# Nuclear interactors of wild-type DUX4 in human REH B-cell leukemia cells by tandem affinity purification

Wild-type DUX4 is a double-homeobox transcription factor. Here a doxycycline-inducible, double-tagged form (Strep and HA) was expressed for 12 hours in the human B-cell precursor leukemia line REH. Nuclear extracts were purified in two steps, on StrepTactin and then anti-HA beads, and the co-purifying proteins were counted by label-free mass spectrometry. Pull-downs from cells carrying an empty vector served as the background control.

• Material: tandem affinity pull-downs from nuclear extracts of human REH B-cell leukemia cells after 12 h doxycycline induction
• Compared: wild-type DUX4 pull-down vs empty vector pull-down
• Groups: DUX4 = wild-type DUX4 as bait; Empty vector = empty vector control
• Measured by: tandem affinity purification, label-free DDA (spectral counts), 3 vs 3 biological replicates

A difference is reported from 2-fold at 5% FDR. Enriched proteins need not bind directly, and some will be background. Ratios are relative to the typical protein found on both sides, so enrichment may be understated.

Of 586 proteins tested, 6 were enriched.

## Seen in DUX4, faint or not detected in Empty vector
• DUX4/DUX4L9/DUX4L7/…, Double homeobox protein 4 | 3/3 replicates
• SF3A1, Splicing factor 3A subunit 1 | 3/3 replicates
• RUVBL1, RuvB-like 1 | 3/3 replicates
• NUSAP1, Nucleolar and spindle-associated protein 1 | 3/3 replicates
• RBM39, RNA-binding protein 39 | 3/3 replicates
• RBM15, RNA-binding protein 15 | 3/3 replicates

DUX4 itself was detected only in the bait purifications, which confirms the capture worked. Most co-purifying proteins are RNA-processing factors, including SF3A1, RBM39 and RBM15, together with the AAA+ ATPase RUVBL1. All of these were detected in the bait purifications but not in the empty-vector controls, so their enrichment rests on presence versus absence rather than on a measured fold change.